Protein content of untreated human MCF-7 breast cancer cells (1 to 296 of 3857)

MCF-7 is a widely used oestrogen receptor alpha-positive human breast adenocarcinoma cell line with luminal epithelial features. Here the untreated cells served as the baseline for a study of how vesicles released by mouse fat cells affect breast cancer cells. Whole-cell proteins were measured by label-free data-independent acquisition mass spectrometry.

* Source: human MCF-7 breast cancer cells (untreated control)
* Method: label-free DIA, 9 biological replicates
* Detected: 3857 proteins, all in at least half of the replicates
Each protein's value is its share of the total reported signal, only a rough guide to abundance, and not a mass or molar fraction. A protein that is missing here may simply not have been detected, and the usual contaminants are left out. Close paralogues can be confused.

gene	accession	name	share (%)
KRT8	P05787	Keratin, type II cytoskeletal 8	5.9
KRT18	P05783	Keratin, type I cytoskeletal 18	3.2
ACTB	P60709	Actin, cytoplasmic 1	2.8
KRT19	P08727	Keratin, type I cytoskeletal 19	1.5
HSP90AB1	P08238	Heat shock protein HSP 90-beta	1.5
PKM	P14618	Pyruvate kinase PKM	1.4
EEF1A1	P68104	Elongation factor 1-alpha 1	1.1
PRDX1	Q06830	Peroxiredoxin-1	1.1
HSPB1	P04792	Heat shock protein beta-1	0.96
ALDOA	P04075	Fructose-bisphosphate aldolase A	0.84
TUBA1A	Q71U36	Tubulin alpha-1A chain	0.81
TUBB	P07437	Tubulin beta chain	0.81
HSPA8	P11142	Heat shock cognate 71 kDa protein	0.8
G6PD	P11413	Glucose-6-phosphate 1-dehydrogenase	0.73
HSPA1A	P08107	Heat shock 70 kDa protein 1A/1B	0.66
HSP90AA1	P07900	Heat shock protein HSP 90-alpha	0.65
VIM	P08670	Vimentin	0.64
S100A11	P31949	Protein S100-A11	0.61
GAPDH	P04406	Glyceraldehyde-3-phosphate dehydrogenase	0.59
TUBB4B	P68371	Tubulin beta-4B chain	0.59
EEF2	P13639	Elongation factor 2	0.57
YWHAZ	P63104	14-3-3 protein zeta/delta	0.53
RPS27A	P62979	Ubiquitin-ribosomal protein eS31 fusion protein	0.52
TPI1	P60174	Triosephosphate isomerase	0.47
PPIA	P62937	Peptidyl-prolyl cis-trans isomerase A	0.45
HSPD1	P10809	60 kDa heat shock protein, mitochondrial	0.44
CFL1	P23528	Cofilin-1	0.41
ENO1	P06733	Alpha-enolase	0.4
PFN1	P07737	Profilin-1	0.35
FLNA	P21333	Filamin-A	0.33
TXN	P10599	Thioredoxin	0.33
RAN	P62826	GTP-binding nuclear protein Ran	0.32
SLC25A5	P05141	ADP/ATP translocase 2	0.31
H1-2	P16403	Histone H1.2	0.31
TMSB10	P63313	Thymosin beta-10	0.3
FASN	P49327	Fatty acid synthase	0.3
NPM1	P06748	Nucleophosmin	0.29
NCL	P19338	Nucleolin	0.28
PGK1	P00558	Phosphoglycerate kinase 1	0.28
LDHA	P00338	L-lactate dehydrogenase A chain	0.26
LMNA	P02545	Prelamin-A/C	0.26
H2BC11/H2BC17/H2BC3/…	P06899	Histone H2B type 1-J	0.25
NME2	P22392	Nucleoside diphosphate kinase B	0.25
IFI16	Q16666	Gamma-interferon-inducible protein 16	0.25
MDH2	P40926	Malate dehydrogenase, mitochondrial	0.25
EEF1G	P26641	Elongation factor 1-gamma	0.25
P4HB	P07237	Protein disulfide-isomerase	0.24
TKT	P29401	Transketolase	0.24
ANXA2	P07355	Annexin A2	0.24
H3C1/H3-3A/H3-4/…	P68431	Histone H3.1	0.22
ATP5F1A	P25705	ATP synthase F(1) complex subunit alpha, mitochondrial	0.22
HSPA5	P11021	Endoplasmic reticulum chaperone BiP	0.22
AGR2	O95994	Anterior gradient protein 2 homolog	0.22
S100A6	P06703	Protein S100-A6	0.22
TPM4	P67936	Tropomyosin alpha-4 chain	0.21
RPS3	P23396	Small ribosomal subunit protein uS3	0.21
NHERF1	O14745	Na(+)/H(+) exchange regulatory cofactor NHE-RF1	0.21
BASP1	P80723	Brain acid soluble protein 1	0.21
RPS14	P62263	Small ribosomal subunit protein uS11	0.2
CALM1	P62158	Calmodulin	0.2
HNRNPA2B1	P22626	Heterogeneous nuclear ribonucleoproteins A2/B1	0.2
EIF4A1	P60842	Eukaryotic initiation factor 4A-I	0.2
HSPE1	P61604	10 kDa heat shock protein, mitochondrial	0.2
YWHAE	P62258	14-3-3 protein epsilon	0.2
RPS28	P62857	Small ribosomal subunit protein eS28	0.2
RPL22	P35268	Large ribosomal subunit protein eL22	0.19
PRDX6	P30041	Peroxiredoxin-6	0.19
H4C1	P62805	Histone H4	0.19
EEF1D	P29692	Elongation factor 1-delta	0.19
ATP5F1B	P06576	ATP synthase F(1) complex subunit beta, mitochondrial	0.19
PDIA3	P30101	Protein disulfide-isomerase A3	0.19
YWHAB	P31946	14-3-3 protein beta/alpha	0.19
RPLP2	P05387	Large ribosomal subunit protein P2	0.18
MYL6B	P14649	Myosin light chain 6B	0.18
HSPA9	P38646	Stress-70 protein, mitochondrial	0.18
CTSD	P07339	Cathepsin D	0.18
PGAM1	P18669	Phosphoglycerate mutase 1	0.17
CALR	P27797	Calreticulin	0.17
RPS25	P62851	Small ribosomal subunit protein eS25	0.17
GPI	P06744	Glucose-6-phosphate isomerase	0.17
H1-5	P16401	Histone H1.5	0.17
MTHFD1	P11586	C-1-tetrahydrofolate synthase, cytoplasmic	0.17
CANX	P27824	Calnexin	0.17
PPIB	P23284	Peptidyl-prolyl cis-trans isomerase B	0.17
MDH1	P40925	Malate dehydrogenase, cytoplasmic	0.16
MIF	P14174	Macrophage migration inhibitory factor	0.16
EEF1A2	Q05639	Elongation factor 1-alpha 2	0.16
PLEC	Q15149	Plectin	0.16
RPL34	P49207	Large ribosomal subunit protein eL34	0.16
ACTN1	P12814	Alpha-actinin-1	0.15
PRDX2	P32119	Peroxiredoxin-2	0.15
RPSA	P08865	Small ribosomal subunit protein uS2	0.15
RPL27A	P46776	Large ribosomal subunit protein uL15	0.15
HSP90B1	P14625	Endoplasmin	0.15
TAGLN2	P37802	Transgelin-2	0.15
RACK1	P63244	Small ribosomal subunit protein RACK1	0.15
ARF3/ARF1	P61204	ADP-ribosylation factor 3	0.15
MGST1	P10620	Microsomal glutathione S-transferase 1	0.15
HNRNPK	P61978	Heterogeneous nuclear ribonucleoprotein K	0.15
RPL18	Q07020	Large ribosomal subunit protein eL18	0.15
PCBP1	Q15365	Poly(rC)-binding protein 1	0.15
PEBP1	P30086	Phosphatidylethanolamine-binding protein 1	0.15
RPS8	P62241	Small ribosomal subunit protein eS8	0.14
PCBP2	Q15366	Poly(rC)-binding protein 2	0.14
CLTC	Q00610	Clathrin heavy chain 1	0.14
SUMO3	P55854	Small ubiquitin-related modifier 3	0.14
CCT4	P50991	T-complex protein 1 subunit delta	0.14
FKBP4	Q02790	Peptidyl-prolyl cis-trans isomerase FKBP4	0.14
LGALS3	P17931	Galectin-3	0.13
RPS9	P46781	Small ribosomal subunit protein uS4	0.13
SET	Q01105	Protein SET	0.13
STIP1	P31948	Stress-induced-phosphoprotein 1	0.13
GDI2	P50395	Rab GDP dissociation inhibitor beta	0.13
UGDH	O60701	UDP-glucose 6-dehydrogenase	0.13
HNRNPU	Q00839	Heterogeneous nuclear ribonucleoprotein U	0.13
RPS26	P62854	Small ribosomal subunit protein eS26	0.13
H2AC11/H2AC20/H2AC18/…	P0C0S8	Histone H2A type 1	0.13
RPS20	P60866	Small ribosomal subunit protein uS10	0.13
FLNB	O75369	Filamin-B	0.12
AHNAK	Q09666	Neuroblast differentiation-associated protein AHNAK	0.12
RPLP0	P05388	Large ribosomal subunit protein uL10	0.12
KIF21A	Q7Z4S6	Kinesin-like protein KIF21A	0.12
RPS2	P15880	Small ribosomal subunit protein uS5	0.12
PA2G4	Q9UQ80	Proliferation-associated protein 2G4	0.12
EEF1B2	P24534	Elongation factor 1-beta	0.12
RPS19	P39019	Small ribosomal subunit protein eS19	0.12
TFF1	P04155	Trefoil factor 1	0.12
SLC3A2	P08195	Amino acid transporter heavy chain SLC3A2	0.12
ATP5PO	P48047	ATP synthase peripheral stalk subunit OSCP, mitochondrial	0.12
RPS3A	P61247	Small ribosomal subunit protein eS1	0.12
RPL29	P47914	Large ribosomal subunit protein eL29	0.12
RPL36	Q9Y3U8	Large ribosomal subunit protein eL36	0.12
YBX1	P67809	Y-box-binding protein 1	0.11
RAC1	P63000	Ras-related C3 botulinum toxin substrate 1	0.11
RPL4	P36578	Large ribosomal subunit protein uL4	0.11
TPM3	P06753	Tropomyosin alpha-3 chain	0.11
UBA1	P22314	Ubiquitin-like modifier-activating enzyme 1	0.11
RAB1A	P62820	Ras-related protein Rab-1A	0.11
CLIC1	O00299	Chloride intracellular channel protein 1	0.11
TRIM28	Q13263	Transcription intermediary factor 1-beta	0.11
TALDO1	P37837	Transaldolase	0.11
CS	O75390	Citrate synthase, mitochondrial	0.11
HNRNPA1	P09651	Heterogeneous nuclear ribonucleoprotein A1	0.11
PDIA6	Q15084	Protein disulfide-isomerase A6	0.11
RPS4X	P62701	Small ribosomal subunit protein eS4, X isoform	0.11
NQO1	P15559	NAD(P)H dehydrogenase [quinone] 1	0.11
NONO	Q15233	Non-POU domain-containing octamer-binding protein	0.11
RPL23	P62829	Large ribosomal subunit protein uL14	0.11
PRDX5	P30044	Peroxiredoxin-5, mitochondrial	0.11
PGD	P52209	6-phosphogluconate dehydrogenase, decarboxylating	0.11
RPS6	P62753	Small ribosomal subunit protein eS6	0.11
ISG15	P05161	Ubiquitin-like protein ISG15	0.11
YWHAQ	P27348	14-3-3 protein theta	0.11
CCT2	P78371	T-complex protein 1 subunit beta	0.11
TMSB4X	P62328	Thymosin beta-4	0.1
TPM1	P09493	Tropomyosin alpha-1 chain	0.1
RPS7	P62081	Small ribosomal subunit protein eS7	0.1
ERH	P84090	Enhancer of rudimentary homolog	0.1
SRSF2	Q01130	Serine/arginine-rich splicing factor 2	0.1
EFTUD2	Q15029	116 kDa U5 small nuclear ribonucleoprotein component	0.1
RAB11B	Q15907	Ras-related protein Rab-11B	0.1
ATP5F1D	P30049	ATP synthase F(1) complex subunit delta, mitochondrial	0.1
ATIC	P31939	Bifunctional purine biosynthesis protein ATIC	0.1
YWHAG	P61981	14-3-3 protein gamma	0.1
XRCC6	P12956	X-ray repair cross-complementing protein 6	0.1
RPL30	P62888	Large ribosomal subunit protein eL30	0.1
PSME1	Q06323	Proteasome activator complex subunit 1	0.1
RPL7A	P62424	Large ribosomal subunit protein eL8	0.1
RPS21	P63220	Small ribosomal subunit protein eS21	0.098
RPS13	P62277	Small ribosomal subunit protein uS15	0.098
PTMA	P06454	Prothymosin alpha	0.098
RPL7	P18124	Large ribosomal subunit protein uL30	0.097
MYL6	P60660	Myosin light polypeptide 6	0.097
RPL12	P30050	Large ribosomal subunit protein uL11	0.097
RPL35	P42766	Large ribosomal subunit protein uL29	0.096
NACA	E9PAV3	Nascent polypeptide-associated complex subunit alpha, muscle-specific form	0.095
RPL8	P62917	Large ribosomal subunit protein uL2	0.095
RPL13	P26373	Large ribosomal subunit protein eL13	0.095
TUBB2A	Q13885	Tubulin beta-2A chain	0.094
ACTN4	O43707	Alpha-actinin-4	0.094
RPL13A	P40429	Large ribosomal subunit protein uL13	0.094
EIF5A	P63241	Eukaryotic translation initiation factor 5A-1	0.093
HNRNPM	P52272	Heterogeneous nuclear ribonucleoprotein M	0.093
VDAC2	P45880	Non-selective voltage-gated ion channel VDAC2	0.093
RPS16	P62249	Small ribosomal subunit protein uS9	0.092
RPN1	P04843	Dolichyl-diphosphooligosaccharide--protein glycosyltransferase subunit 1	0.091
LMNB1	P20700	Lamin-B1	0.091
RPL11	P62913	Large ribosomal subunit protein uL5	0.091
COX5A	P20674	Cytochrome c oxidase subunit 5A, mitochondrial	0.09
SYNGR2	O43760	Synaptogyrin-2	0.089
RPS12	P25398	Small ribosomal subunit protein eS12	0.089
PHB1	P35232	Prohibitin 1	0.088
VDAC1	P21796	Non-selective voltage-gated ion channel VDAC1	0.088
SFPQ	P23246	Splicing factor, proline- and glutamine-rich	0.087
SOD1	P00441	Superoxide dismutase [Cu-Zn]	0.086
RPS18	P62269	Small ribosomal subunit protein uS13	0.086
CSE1L	P55060	Exportin-2	0.086
CCT3	P49368	T-complex protein 1 subunit gamma	0.085
ATP1A1	P05023	Sodium/potassium-transporting ATPase subunit alpha-1	0.085
RAB7A	P51149	Ras-related protein Rab-7a	0.085
RPL23A	P62750	Large ribosomal subunit protein uL23	0.085
TUBA4A	P68366	Tubulin alpha-4A chain	0.085
TUFM	P49411	Elongation factor Tu, mitochondrial	0.085
AHSA1	O95433	Activator of 90 kDa heat shock protein ATPase homolog 1	0.084
UBE2V1	Q13404	Ubiquitin-conjugating enzyme E2 variant 1	0.084
PARK7	Q99497	Parkinson disease protein 7	0.084
S100A10	P60903	Protein S100-A10	0.084
RPL31	P62899	Large ribosomal subunit protein eL31	0.084
MYH9	P35579	Myosin-9	0.083
ANP32B	Q92688	Acidic leucine-rich nuclear phosphoprotein 32 family member B	0.083
PTGES3	Q15185	Prostaglandin E synthase 3	0.082
TECR	Q9NZ01	Very-long-chain enoyl-CoA reductase	0.082
VCP	P55072	Transitional endoplasmic reticulum ATPase	0.082
RPL10	P27635	Large ribosomal subunit protein uL16	0.082
H2BC12/H2BC12L/H2BC5/…	O60814	Histone H2B type 1-K	0.082
AHCY	P23526	Adenosylhomocysteinase	0.081
DDX5	P17844	Probable ATP-dependent RNA helicase DDX5	0.08
PFKP	Q01813	ATP-dependent 6-phosphofructokinase, platelet type	0.079
IDH2	P48735	Isocitrate dehydrogenase [NADP], mitochondrial	0.079
DHX9	Q08211	ATP-dependent RNA helicase A	0.079
RPL14	P50914	Large ribosomal subunit protein eL14	0.078
S100A13	Q99584	Protein S100-A13	0.078
BCAP31	P51572	B-cell receptor-associated protein 31	0.077
HINT1	P49773	Adenosine 5'-monophosphoramidase HINT1	0.076
CAND1	Q86VP6	Cullin-associated NEDD8-dissociated protein 1	0.076
PRKCSH	P14314	Glucosidase 2 subunit beta	0.076
RPL17	P18621	Large ribosomal subunit protein uL22	0.076
ANXA5	P08758	Annexin A5	0.076
ATP5MG	O75964	ATP synthase F(0) complex subunit g, mitochondrial	0.075
C1QBP	Q07021	Complement component 1 Q subcomponent-binding protein, mitochondrial	0.075
RPL3	P39023	Large ribosomal subunit protein uL3	0.075
PDIA4	P13667	Protein disulfide-isomerase A4	0.075
EIF2S1	P05198	Eukaryotic translation initiation factor 2 subunit 1	0.074
HMGB1	P09429	High mobility group protein B1	0.074
RPL35A	P18077	Large ribosomal subunit protein eL33	0.074
LRRC59	Q96AG4	Leucine-rich repeat-containing protein 59	0.074
CCT8	P50990	T-complex protein 1 subunit theta	0.074
ARHGDIA	P52565	Rho GDP-dissociation inhibitor 1	0.073
SLC25A3	Q00325	Solute carrier family 25 member 3	0.073
GANAB	Q14697	Neutral alpha-glucosidase AB	0.073
HK1	P19367	Hexokinase-1	0.072
APRT	P07741	Adenine phosphoribosyltransferase	0.072
SUB1	P53999	Activated RNA polymerase II transcriptional coactivator p15	0.071
CCT5	P48643	T-complex protein 1 subunit epsilon	0.071
AGR3	Q8TD06	Anterior gradient protein 3	0.071
EPPK1	P58107	Epiplakin	0.071
PSAP	P07602	Prosaposin	0.071
SLC7A5	Q01650	Large neutral amino acids transporter small subunit 1	0.07
STARD10	Q9Y365	START domain-containing protein 10	0.07
HNRNPAB	Q99729	Heterogeneous nuclear ribonucleoprotein A/B	0.07
PSMA7	O14818	Proteasome subunit alpha type-7	0.07
RPL15	P61313	Large ribosomal subunit protein eL15	0.07
CSTB	P04080	Cystatin-B	0.07
DDX17	Q92841	Probable ATP-dependent RNA helicase DDX17	0.069
TFRC	P02786	Transferrin receptor protein 1	0.069
RPL18A	Q02543	Large ribosomal subunit protein eL20	0.069
CAP1	Q01518	Adenylyl cyclase-associated protein 1	0.069
KPNB1	Q14974	Importin subunit beta-1	0.069
SRSF1	Q07955	Serine/arginine-rich splicing factor 1	0.069
DBI	P07108	Acyl-CoA-binding protein	0.069
RPL19	P84098	Large ribosomal subunit protein eL19	0.069
IQGAP1	P46940	Ras GTPase-activating-like protein IQGAP1	0.068
SSB	P05455	Lupus La protein	0.068
ACLY	P53396	ATP-citrate synthase	0.068
GSTM3	P21266	Glutathione S-transferase Mu 3	0.067
LAMP2	P13473	Lysosome-associated membrane glycoprotein 2	0.067
PHB2	Q99623	Prohibitin-2	0.067
RPL26L1	Q9UNX3	Ribosomal protein uL24-like	0.066
LRPPRC	P42704	Leucine-rich PPR motif-containing protein, mitochondrial	0.066
S100A14	Q9HCY8	Protein S100-A14	0.066
HDGF	P51858	Hepatoma-derived growth factor	0.066
ACP1	P24666	Low molecular weight phosphotyrosine protein phosphatase	0.066
COX7A2	P14406	Cytochrome c oxidase subunit 7A2, mitochondrial	0.065
HNRNPH1	P31943	Heterogeneous nuclear ribonucleoprotein H	0.065
ANP32A	P39687	Acidic leucine-rich nuclear phosphoprotein 32 family member A	0.065
PABPC1	P11940	Polyadenylate-binding protein 1	0.065
RAD23B	P54727	UV excision repair protein RAD23 homolog B	0.065
COX5B	P10606	Cytochrome c oxidase subunit 5B, mitochondrial	0.065
CCT6A	P40227	T-complex protein 1 subunit zeta	0.064
CYB5B	O43169	Cytochrome b5 type B	0.064
REEP5	Q00765	Receptor expression-enhancing protein 5	0.063
PSME2	Q9UL46	Proteasome activator complex subunit 2	0.063
AARS1	P49588	Alanine--tRNA ligase, cytoplasmic	0.063
RPS15	P62841	Small ribosomal subunit protein uS19	0.063
RDX	P35241	Radixin	0.063
FBP1	P09467	Fructose-1,6-bisphosphatase 1	0.063
PPA1	Q15181	Inorganic pyrophosphatase	0.062
RPL6	Q02878	Large ribosomal subunit protein eL6	0.062
EZR	P15311	Ezrin	0.062
PCBD1	P61457	Pterin-4-alpha-carbinolamine dehydratase	0.062
COX4I1	P13073	Cytochrome c oxidase subunit 4 isoform 1, mitochondrial	0.062
RPL28	P46779	Large ribosomal subunit protein eL28	0.062
PAICS	P22234	Bifunctional phosphoribosylaminoimidazole carboxylase/phosphoribosylaminoimidazole succinocarboxamide synthetase	0.061
UBE2V2	Q15819	Ubiquitin-conjugating enzyme E2 variant 2	0.061
ARPC4	P59998	Actin-related protein 2/3 complex subunit 4	0.061
CCT7	Q99832	T-complex protein 1 subunit eta	0.061

The simple epithelial keratins 8, 18 and 19 lead the list alongside actin, reflecting the luminal epithelial character of these cells. Glycolytic enzymes such as pyruvate kinase, aldolase A, GAPDH and triosephosphate isomerase rank high, as do chaperones of the HSP90 and HSP70 families.